## Histone H2B-alpha (htb1), Schizosaccharomyces pombe

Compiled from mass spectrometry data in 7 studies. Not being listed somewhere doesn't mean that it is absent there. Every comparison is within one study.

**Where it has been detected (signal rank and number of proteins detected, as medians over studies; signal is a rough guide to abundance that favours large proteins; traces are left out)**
cultured cells | rank 180 of 1800 (4 studies, 130 to 320)

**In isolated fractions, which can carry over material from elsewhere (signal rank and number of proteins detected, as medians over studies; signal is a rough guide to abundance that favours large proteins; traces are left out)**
cultured cells, culture medium | rank 180 of 2800 (1 study)

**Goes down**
fission yeast p41-nmt1:slp1 cells grown in EMM | thiamine (6 h, slp1 repression) vs 0 h | 1.5x (n=4)

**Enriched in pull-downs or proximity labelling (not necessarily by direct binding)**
anti-GFP pull-downs of MNase-solubilized chromatin from fission yeast cells | GFP-CENP-A (Cnp1) pull-down vs untagged control | 430x (n=4)
anti-GFP pull-downs from fission yeast cells | Hap2-GFP pull-down vs untagged control | 98x (n=3)
anti-HA pull-downs from fission yeast cells | Ino80-3HA pull-down vs untagged control | 46x (n=3)
anti-GFP pull-downs from Schizosaccharomyces pombe cells | Epe1-GFP pull-down vs untagged control | 4.4x (n=3)